Proteins co-purifying with endogenous EZH2 from human H3K27M diffuse midline glioma cells (DIPG007) [1-105 of 210]

EZH2 is the histone methyltransferase subunit of Polycomb Repressive Complex 2 (PRC2), which deposits H3K27me3. In H3K27M-mutant diffuse midline glioma, the mutant histone inhibits this enzyme, yet PRC2 activity is still needed for the tumour's gene repression. Endogenous EZH2 was immunoprecipitated from the patient-derived DIPG007 line and compared with non-specific IgG pull-downs to find proteins bound to it.

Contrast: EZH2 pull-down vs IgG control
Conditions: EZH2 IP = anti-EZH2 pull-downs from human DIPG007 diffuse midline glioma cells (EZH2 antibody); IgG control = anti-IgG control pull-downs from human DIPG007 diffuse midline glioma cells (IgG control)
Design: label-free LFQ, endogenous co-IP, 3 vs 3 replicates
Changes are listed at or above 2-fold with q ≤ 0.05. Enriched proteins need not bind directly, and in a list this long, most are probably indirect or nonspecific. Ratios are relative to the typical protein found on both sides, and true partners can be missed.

Of 743 proteins tested, 210 were enriched.

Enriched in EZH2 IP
FXR1 RNA-binding protein FXR1 [A0A0F7KYT8]; 26000x, 3/3 agree
NOM1 Nucleolar MIF4G domain-containing protein 1 [Q5C9Z4]; 460x, 3/3 agree
UBAP2L Ubiquitin-associated protein 2-like [Q14157]; 230x, 3/3 agree
RBBP4 Histone-binding protein RBBP4 [Q09028]; 220x, 3/3 agree
ZFR Zinc finger RNA-binding protein [Q96KR1]; 210x, 3/3 agree
EWSR1 RNA-binding protein EWS [Q01844]; 160x, 3/3 agree
CDK13 Cyclin-dependent kinase 13 [Q14004]; 75x, 3/3 agree
RBM14 RNA-binding protein 14 [Q96PK6]; 63x, 3/3 agree
G3BP1 Ras GTPase-activating protein-binding protein 1 [Q13283]; 44x, 3/3 agree
CAPRIN1 Caprin-1 [Q14444]; 43x, 3/3 agree
PABPC1 Polyadenylate-binding protein 1 [P11940]; 29x, 3/3 agree
SMARCA4 SWI/SNF-related matrix-associated actin-dependent regulator of chromatin subfamily A member 4 [P51532]; 20x, 3/3 agree
RPS14 Small ribosomal subunit protein uS11 [P62263]; 19x, 3/3 agree
GTF3C1 General transcription factor 3C polypeptide 1 [Q12789]; 19x, 3/3 agree
HNRNPDL Heterogeneous nuclear ribonucleoprotein D-like [O14979]; 18x, 3/3 agree
HNRNPC Heterogeneous nuclear ribonucleoprotein C [B4DY08]; 18x, 3/3 agree
SCAF1 Splicing factor, arginine/serine-rich 19 [Q9H7N4]; 17x, 3/3 agree
PNO1 RNA-binding protein PNO1 [Q9NRX1]; 17x, 3/3 agree
SIPA1L2 Signal-induced proliferation-associated 1-like protein 2 [Q9P2F8]; 17x, 3/3 agree
DDX21 Nucleolar RNA helicase 2 [Q9NR30]; 17x, 3/3 agree
ZNF281 Zinc finger protein 281 [Q9Y2X9]; 15x, 3/3 agree
CDC42BPA Serine/threonine-protein kinase MRCK alpha [Q5VT25]; 14x, 3/3 agree
ZC3H7A Zinc finger CCCH domain-containing protein 7A [Q8IWR0]; 13x, 3/3 agree
ILF3 Interleukin enhancer-binding factor 3 [Q12906]; 13x, 3/3 agree
AKAP8 A-kinase anchor protein 8 [O43823]; 13x, 3/3 agree
TCERG1 Transcription elongation regulator 1 [O14776]; 13x, 3/3 agree
DDX1 ATP-dependent RNA helicase DDX1 [Q92499]; 12x, 3/3 agree
ILF2 Interleukin enhancer-binding factor 2 [Q12905]; 12x, 3/3 agree
SON Protein SON [P18583]; 11x, 3/3 agree
HNRNPD Heterogeneous nuclear ribonucleoprotein D0 [Q14103]; 11x, 3/3 agree
AHCTF1 Protein ELYS [Q8WYP5]; 9.1x, 3/3 agree
RPL15 Large ribosomal subunit protein eL15 [P61313]; 8.6x, 3/3 agree
DHX15 ATP-dependent RNA helicase DHX15 [O43143]; 8.2x, 3/3 agree
RPL6 Large ribosomal subunit protein eL6 [Q02878]; 8.2x, 3/3 agree
ZC3H18 Zinc finger CCCH domain-containing protein 18 [Q86VM9]; 8.1x, 3/3 agree
AKAP8L A-kinase anchor protein 8-like [Q9ULX6]; 7.9x, 3/3 agree
FUS RNA-binding protein FUS [P35637]; 7.7x, 3/3 agree
RSL1D1 Ribosomal L1 domain-containing protein 1 [O76021]; 7.6x, 3/3 agree
DDX17 Probable ATP-dependent RNA helicase DDX17 [Q92841]; 7.6x, 3/3 agree
YTHDF2 YTH domain-containing family protein 2 [Q9Y5A9]; 7.6x, 3/3 agree
GCN1 Stalled ribosome sensor GCN1 [Q92616]; 7.2x, 3/3 agree
NUP153 Nuclear pore complex protein Nup153 [P49790]; 7.1x, 3/3 agree
HNRNPUL2 Heterogeneous nuclear ribonucleoprotein U-like protein 2 [Q1KMD3]; 7x, 3/3 agree
COPB1 Coatomer subunit beta [P53618]; 7x, 3/3 agree
RPL24 Large ribosomal subunit protein eL24 [P83731]; 6.9x, 3/3 agree
KHSRP Far upstream element-binding protein 2 [Q92945]; 6.2x, 3/3 agree
INTS1 Integrator complex subunit 1 [Q8N201]; 6x, 3/3 agree
SF3A1 Splicing factor 3A subunit 1 [Q15459]; 6x, 3/3 agree
HEATR1 HEAT repeat-containing protein 1 [Q9H583]; 5.8x, 3/3 agree
TNKS1BP1 182 kDa tankyrase-1-binding protein [Q9C0C2]; 5.8x, 3/3 agree
EHMT1 Histone-lysine N-methyltransferase EHMT1 [Q9H9B1]; 5.4x, 3/3 agree
EHMT2 Histone-lysine N-methyltransferase EHMT2 [Q96KQ7]; 5.4x, 3/3 agree

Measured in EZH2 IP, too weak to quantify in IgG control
EZH2 Histone-lysine N-methyltransferase EZH2 [A0A090N8E9]; 3/3 replicates
PHF19 PHD finger protein 19 [Q5T6S3]; 3/3 replicates
RRS1 Ribosome biogenesis regulatory protein homolog [Q15050]; 3/3 replicates
SENP2 Sentrin-specific protease 2 [Q9HC62]; 3/3 replicates
C10orf12 C10orf12 protein [A0PJI9]; 3/3 replicates
EPOP Elongin BC and Polycomb repressive complex 2-associated protein [A6NHQ4]; 3/3 replicates
SHROOM4 Protein Shroom4 [Q9ULL8]; 3/3 replicates
MTF2 Metal-response element-binding transcription factor 2 [Q9Y483]; 3/3 replicates
PHF1 PHD finger protein 1 [O43189]; 3/3 replicates
JARID2 Protein Jumonji [Q92833]; 3/3 replicates
SQSTM1 Sequestosome-1 [Q13501]; 3/3 replicates
AEBP2 Zinc finger protein AEBP2 [Q6ZN18]; 3/3 replicates
GTF3C4 General transcription factor 3C polypeptide 4 [Q9UKN8]; 3/3 replicates
FMR1 Fragile X messenger ribonucleoprotein 1 [Q06787]; 3/3 replicates
YLPM1 YLP motif-containing protein 1 [P49750]; 3/3 replicates
G3BP2 Ras GTPase-activating protein-binding protein 2 [Q9UN86]; 3/3 replicates
RPL36 Large ribosomal subunit protein eL36 [Q9Y3U8]; 3/3 replicates
SLC39A7 Zinc transporter SLC39A7 [Q92504]; 3/3 replicates
GTF3C2 General transcription factor 3C polypeptide 2 [Q8WUA4]; 3/3 replicates
SOX2 Transcription factor SOX-2 [P48431]; 3/3 replicates
CCNK Cyclin-K [O75909]; 3/3 replicates
EZH1 Histone-lysine N-methyltransferase EZH1 [Q92800]; 3/3 replicates
TAF15 TATA-binding protein-associated factor 2N [Q92804]; 3/3 replicates
CDAN1 Codanin-1 [Q8IWY9]; 3/3 replicates
FRMPD3 FERM and PDZ domain-containing protein 3 [Q5JV73]; 3/3 replicates
PRPF39 Pre-mRNA-processing factor 39 [Q86UA1]; 3/3 replicates
RTRAF RNA transcription, translation and transport factor protein [Q9Y224]; 3/3 replicates
GTF3C5 General transcription factor 3C polypeptide 5 [Q9Y5Q8]; 3/3 replicates
CLINT1 Clathrin interactor 1 [Q14677]; 3/3 replicates
SEC16A Protein transport protein Sec16A [O15027]; 3/3 replicates
FUBP3 Far upstream element-binding protein 3 [Q96I24]; 3/3 replicates
TBL1XR1 F-box-like/WD repeat-containing protein TBL1XR1 [Q9BZK7]; 3/3 replicates
ZNF518A Zinc finger protein 518A [Q6AHZ1]; 3/3 replicates
TFG Protein TFG [Q92734]; 3/3 replicates
FUBP1 Far upstream element-binding protein 1 [Q96AE4]; 3/3 replicates
SF3A3 Splicing factor 3A subunit 3 [Q12874]; 3/3 replicates
FAM98A Protein FAM98A [Q8NCA5]; 3/3 replicates
KLHL12 Kelch-like protein 12 [Q53G59]; 3/3 replicates
RPF2 Ribosome production factor 2 homolog [Q9H7B2]; 3/3 replicates
CARM1 Histone-arginine methyltransferase CARM1 [Q86X55]; 3/3 replicates
MRPS9 Small ribosomal subunit protein uS9m [P82933]; 3/3 replicates
HELZ Probable helicase with zinc finger domain [P42694]; 3/3 replicates
ZCCHC8 Zinc finger CCHC domain-containing protein 8 [Q6NZY4]; 3/3 replicates
LGALS3BP Galectin-3-binding protein [Q08380]; 3/3 replicates
RBM7 RNA-binding protein 7 [Q9Y580]; 3/3 replicates
SMARCC1 SWI/SNF complex subunit SMARCC1 [Q92922]; 3/3 replicates
MRPS22 Small ribosomal subunit protein mS22 [P82650]; 3/3 replicates
ATXN2L Ataxin-2-like protein [Q8WWM7]; 3/3 replicates
TIAL1 Nucleolysin TIAR [Q01085]; 3/3 replicates
SNRPF Small nuclear ribonucleoprotein F [P62306]; 3/3 replicates
ZGPAT Zinc finger CCCH-type with G patch domain-containing protein [Q8N5A5]; 3/3 replicates
FANCD2 Fanconi anemia group D2 protein [Q9BXW9]; 3/3 replicates
SMARCE1 SWI/SNF-related matrix-associated actin-dependent regulator of chromatin subfamily E member 1 [Q969G3]; 3/3 replicates

The bait EZH2 and accessory PRC2 subunits were detected only in the EZH2 pull-downs, and the core subunit RBBP4 was strongly enriched. The accessory subunits include the PRC2.1 proteins PHF1, MTF2, PHF19, EPOP and C10orf12, and the PRC2.2 proteins JARID2 and AEBP2. Many of the strongly enriched proteins bind RNA, such as FXR1, G3BP1, CAPRIN1, PABPC1 and hnRNPs, and such proteins often co-purify with chromatin factors through RNA bridging, so they should not be read as direct partners.